## 5,10-Methylenetetrahydrofolic acid

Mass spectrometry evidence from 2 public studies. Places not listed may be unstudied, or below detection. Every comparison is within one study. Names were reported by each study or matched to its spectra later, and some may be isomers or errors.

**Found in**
- MEL cells (Mus musculus): 1 study
- embryonic liver (Mus musculus): 1 study
- embryonic cerebrospinal fluid (Mus musculus): 1 study
- blood serum (Mus musculus): 1 study

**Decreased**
- 100 nM folic acid for 1 day vs 2000 nM folic acid, in mouse erythroleukemia (MEL) cells: 5.3x (n=4)
- 100 nM folic acid for 2 days vs 2000 nM folic acid, in mouse erythroleukemia (MEL) cells: 15x (n=4)
- 100 nM folic acid for 4 days vs 2000 nM folic acid, in mouse erythroleukemia (MEL) cells: 11x (n=4)
- 100 nM folic acid for 6 days vs 2000 nM folic acid, in mouse erythroleukemia (MEL) cells: 12x (n=3)
- 100 nM folic acid for 8 days vs 2000 nM folic acid, in mouse erythroleukemia (MEL) cells: 21x (n=3)